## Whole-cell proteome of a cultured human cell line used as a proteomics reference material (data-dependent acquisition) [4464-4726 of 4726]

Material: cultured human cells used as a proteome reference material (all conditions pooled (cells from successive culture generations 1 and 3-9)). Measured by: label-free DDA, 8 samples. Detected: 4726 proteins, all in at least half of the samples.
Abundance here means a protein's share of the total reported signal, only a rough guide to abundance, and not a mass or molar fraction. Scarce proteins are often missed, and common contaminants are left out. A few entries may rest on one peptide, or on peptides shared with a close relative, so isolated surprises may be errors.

| gene | amount (ppm) | found in |
| --- | --- | --- |
| ZNF281 | 0.76 | 5/8 |
| WIPF2 | 0.75 | 4/8 |
| KIF15 | 0.74 | 4/8 |
| LLGL2 | 0.74 | 6/8 |
| DUS1L | 0.74 | 5/8 |
| MED1 | 0.74 | 7/8 |
| PPP1R9B | 0.74 | 6/8 |
| MED4 | 0.74 | 4/8 |
| POLR3B | 0.74 | 6/8 |
| OTUD4 | 0.73 | 6/8 |
| CDC23 | 0.73 | 6/8 |
| SPAG5 | 0.73 | 8/8 |
| TRIM33 | 0.73 | 7/8 |
| NMNAT1 | 0.72 | 4/8 |
| RANBP10 | 0.72 | 4/8 |
| INTS6 | 0.72 | 7/8 |
| XPO6 | 0.72 | 7/8 |
| TRADD | 0.72 | 4/8 |
| ARFGEF3 | 0.72 | 7/8 |
| FBLN1 | 0.72 | 5/8 |
| CSF1 | 0.72 | 6/8 |
| MEAK7 | 0.71 | 4/8 |
| CCDC91 | 0.71 | 5/8 |
| ANKRD17 | 0.71 | 8/8 |
| TRRAP | 0.7 | 8/8 |
| TBC1D7 | 0.7 | 5/8 |
| POM121/POM121C | 0.7 | 6/8 |
| MSH3 | 0.7 | 7/8 |
| GSPT2 | 0.7 | 4/8 |
| FKBP7 | 0.69 | 4/8 |
| KIF22 | 0.69 | 5/8 |
| CDK17/CDK18 | 0.69 | 5/8 |
| CDC40 | 0.69 | 5/8 |
| ANAPC5 | 0.69 | 7/8 |
| TUSC3 | 0.69 | 4/8 |
| SDHAF2 | 0.69 | 4/8 |
| KIAA2013 | 0.69 | 4/8 |
| INTS12 | 0.68 | 4/8 |
| USP13 | 0.68 | 5/8 |
| BRD2 | 0.67 | 5/8 |
| LRRC8A | 0.67 | 5/8 |
| ATF2 | 0.67 | 4/8 |
| CUL4A | 0.67 | 4/8 |
| KIF13B | 0.66 | 6/8 |
| INPP5K | 0.66 | 4/8 |
| CDC16 | 0.65 | 5/8 |
| PRORP | 0.65 | 4/8 |
| TFIP11 | 0.65 | 7/8 |
| SLMAP | 0.65 | 6/8 |
| GRAMD1A | 0.64 | 6/8 |
| ATXN3 | 0.64 | 4/8 |
| KIRREL1 | 0.64 | 5/8 |
| OPTN | 0.64 | 5/8 |
| LGALS8 | 0.64 | 4/8 |
| KIN | 0.64 | 4/8 |
| RPS6KA4 | 0.64 | 4/8 |
| PRIM2 | 0.63 | 5/8 |
| ZWINT | 0.63 | 4/8 |
| PHRF1 | 0.63 | 6/8 |
| EPS8L3 | 0.62 | 4/8 |
| SYT13 | 0.62 | 4/8 |
| CTTNBP2NL | 0.62 | 5/8 |
| LPCAT2 | 0.62 | 4/8 |
| UIMC1 | 0.62 | 6/8 |
| PI4KB | 0.62 | 8/8 |
| SYNRG | 0.62 | 6/8 |
| SPATA20 | 0.62 | 5/8 |
| MON1B | 0.61 | 4/8 |
| INTS13 | 0.61 | 4/8 |
| RASA1 | 0.61 | 5/8 |
| SMG1 | 0.61 | 7/8 |
| CARMIL1 | 0.61 | 7/8 |
| PHKA1 | 0.6 | 8/8 |
| PLCB1 | 0.6 | 5/8 |
| ZNF800 | 0.6 | 5/8 |
| ATF7IP | 0.6 | 5/8 |
| TADA3 | 0.59 | 5/8 |
| MYRF | 0.59 | 5/8 |
| ENOSF1 | 0.59 | 4/8 |
| FLCN | 0.59 | 4/8 |
| PIAS2/PIAS1 | 0.59 | 4/8 |
| PRCP | 0.58 | 4/8 |
| NCOA2 | 0.58 | 6/8 |
| TBC1D5 | 0.58 | 6/8 |
| DAPK2 | 0.58 | 4/8 |
| KLHDC4 | 0.58 | 4/8 |
| DENND4C | 0.58 | 8/8 |
| IL13RA1 | 0.57 | 4/8 |
| GEMIN4 | 0.56 | 6/8 |
| EIF4G3 | 0.56 | 8/8 |
| HPS3 | 0.56 | 7/8 |
| CENPF | 0.55 | 5/8 |
| EML3 | 0.55 | 5/8 |
| DDX50 | 0.55 | 4/8 |
| SEL1L3 | 0.55 | 7/8 |
| YTHDC2 | 0.55 | 7/8 |
| PIGO | 0.54 | 4/8 |
| USP19 | 0.54 | 5/8 |
| SHKBP1/KCTD3 | 0.54 | 4/8 |
| TK2 | 0.54 | 5/8 |
| GOPC | 0.54 | 4/8 |
| HIRIP3 | 0.54 | 4/8 |
| SIPA1L3 | 0.53 | 5/8 |
| GFM2 | 0.53 | 4/8 |
| ZNF30/ZFP30/ZFP82/… | 0.53 | 4/8 |
| SPAG1 | 0.53 | 5/8 |
| ZZEF1 | 0.53 | 8/8 |
| TDRD7 | 0.53 | 6/8 |
| FCHO2 | 0.52 | 6/8 |
| SAMD1 | 0.52 | 4/8 |
| POLB | 0.51 | 5/8 |
| LTN1 | 0.51 | 6/8 |
| TTK | 0.51 | 6/8 |
| BLTP3A | 0.51 | 6/8 |
| USH1C | 0.51 | 4/8 |
| INPPL1 | 0.5 | 6/8 |
| ITPR1 | 0.49 | 8/8 |
| CDHR2 | 0.49 | 5/8 |
| MIER1 | 0.49 | 4/8 |
| CBX4 | 0.48 | 4/8 |
| HPS6 | 0.48 | 5/8 |
| FPGS | 0.48 | 5/8 |
| STRIP2 | 0.48 | 4/8 |
| CHD3 | 0.48 | 5/8 |
| MED14 | 0.48 | 7/8 |
| PIK3R1 | 0.47 | 4/8 |
| KBTBD2 | 0.47 | 5/8 |
| MTSS1 | 0.47 | 6/8 |
| ANXA6 | 0.47 | 4/8 |
| FERMT1 | 0.47 | 4/8 |
| NEBL | 0.46 | 4/8 |
| TTI1 | 0.46 | 6/8 |
| PISD | 0.46 | 5/8 |
| CAMSAP3 | 0.45 | 7/8 |
| RALBP1 | 0.45 | 4/8 |
| PHF8 | 0.45 | 6/8 |
| DNMBP | 0.45 | 6/8 |
| SSH3 | 0.45 | 4/8 |
| ARID1B | 0.44 | 6/8 |
| GIGYF1 | 0.44 | 4/8 |
| DLGAP5 | 0.44 | 6/8 |
| CCNB2 | 0.44 | 4/8 |
| KIF20A | 0.44 | 6/8 |
| EP300 | 0.44 | 5/8 |
| GLE1 | 0.43 | 4/8 |
| SIRPA | 0.43 | 4/8 |
| AFF4 | 0.43 | 6/8 |
| PTGIS | 0.43 | 4/8 |
| HDAC6 | 0.43 | 6/8 |
| CTDSPL2 | 0.43 | 4/8 |
| MLYCD | 0.42 | 4/8 |
| COL18A1 | 0.42 | 4/8 |
| RIPOR1 | 0.42 | 6/8 |
| RPTOR | 0.41 | 5/8 |
| NDC80 | 0.41 | 4/8 |
| HAUS5 | 0.41 | 4/8 |
| TTN | 0.41 | 8/8 |
| MYO5B | 0.41 | 6/8 |
| PXK | 0.4 | 4/8 |
| MIDEAS | 0.4 | 4/8 |
| CHEK2 | 0.4 | 5/8 |
| RXRA | 0.39 | 4/8 |
| VPS41 | 0.39 | 5/8 |
| LMTK2 | 0.38 | 5/8 |
| TSC1 | 0.38 | 5/8 |
| BLTP3B | 0.37 | 6/8 |
| DOCK6 | 0.37 | 4/8 |
| BOD1L1 | 0.37 | 7/8 |
| PMS2 | 0.37 | 4/8 |
| ZC3H7A | 0.36 | 5/8 |
| TSC2 | 0.36 | 8/8 |
| EML1 | 0.36 | 5/8 |
| SH3RF1 | 0.36 | 4/8 |
| FAM120C | 0.36 | 5/8 |
| AFG2B | 0.35 | 6/8 |
| KIF1C | 0.35 | 6/8 |
| SH3PXD2B | 0.35 | 4/8 |
| STARD9 | 0.35 | 6/8 |
| MARK3 | 0.35 | 5/8 |
| INTS2 | 0.34 | 4/8 |
| RICTOR | 0.34 | 4/8 |
| UBR2 | 0.34 | 6/8 |
| GPATCH8 | 0.34 | 5/8 |
| COG3 | 0.33 | 5/8 |
| MIPEP | 0.33 | 5/8 |
| RUFY2 | 0.33 | 4/8 |
| ZMYM4 | 0.32 | 6/8 |
| BTAF1 | 0.32 | 5/8 |
| DOCK1 | 0.32 | 7/8 |
| INCENP | 0.32 | 5/8 |
| MAP4K3 | 0.32 | 4/8 |
| COQ8B | 0.31 | 4/8 |
| SPAST | 0.31 | 4/8 |
| IGF1R/INSR | 0.31 | 6/8 |
| SETX | 0.3 | 8/8 |
| THADA | 0.3 | 5/8 |
| VIRMA | 0.3 | 4/8 |
| DMD | 0.3 | 5/8 |
| CHUK | 0.28 | 4/8 |
| MDN1 | 0.28 | 8/8 |
| KDM3B | 0.28 | 6/8 |
| VPS39 | 0.28 | 4/8 |
| BRD8 | 0.28 | 4/8 |
| RAPGEF6 | 0.28 | 5/8 |
| IKBKB | 0.27 | 4/8 |
| MTMR2 | 0.27 | 4/8 |
| PRRC2B | 0.26 | 5/8 |
| ZNFX1 | 0.26 | 6/8 |
| STXBP5 | 0.26 | 4/8 |
| ITSN2 | 0.26 | 6/8 |
| KDM5C/KDM5D | 0.26 | 6/8 |
| TRIM24 | 0.26 | 5/8 |
| ANK2 | 0.26 | 6/8 |
| CDK13 | 0.24 | 5/8 |
| ZNF609 | 0.24 | 5/8 |
| PHACTR4 | 0.24 | 4/8 |
| TASOR | 0.24 | 4/8 |
| MYO9B | 0.23 | 5/8 |
| RNF31 | 0.23 | 5/8 |
| MAP1A | 0.23 | 5/8 |
| SETDB1 | 0.22 | 4/8 |
| SRGAP1 | 0.22 | 4/8 |
| ZNF592 | 0.22 | 4/8 |
| RALGAPA2 | 0.21 | 5/8 |
| KALRN | 0.2 | 6/8 |
| CRYBG1 | 0.2 | 4/8 |
| BPTF | 0.19 | 6/8 |
| ARID2 | 0.19 | 4/8 |
| INTS1 | 0.19 | 6/8 |
| PLCD3 | 0.19 | 4/8 |
| CD109 | 0.19 | 5/8 |
| ARHGAP26 | 0.18 | 5/8 |
| HECTD4 | 0.18 | 7/8 |
| MED12 | 0.18 | 5/8 |
| SMC6 | 0.18 | 4/8 |
| PCF11 | 0.17 | 5/8 |
| UACA | 0.17 | 5/8 |
| POLR3A | 0.17 | 5/8 |
| TRIOBP | 0.16 | 4/8 |
| INTS4 | 0.15 | 5/8 |
| AKAP9 | 0.14 | 5/8 |
| NF1 | 0.14 | 4/8 |
| TARBP1 | 0.14 | 4/8 |
| SAMD9 | 0.13 | 4/8 |
| ANAPC1 | 0.13 | 4/8 |
| ARAP1 | 0.13 | 4/8 |
| VWA8 | 0.13 | 6/8 |
| KMT2A | 0.12 | 5/8 |
| GCC1 | 0.11 | 4/8 |
| PLXNA2 | 0.11 | 5/8 |
| PIK3C2B | 0.11 | 4/8 |
| VPS8 | 0.11 | 4/8 |
| CREBBP | 0.1 | 4/8 |
| TRIO | 0.097 | 6/8 |
| PI4KA | 0.093 | 4/8 |
| DOCK5 | 0.089 | 4/8 |
| ATR | 0.087 | 5/8 |
| SYNE2 | 0.084 | 6/8 |
| ANK3 | 0.077 | 4/8 |
| HERC2 | 0.064 | 4/8 |
| FRYL | 0.058 | 4/8 |
| FAT1 | 0.054 | 4/8 |
| NCOR1 | 0.05 | 4/8 |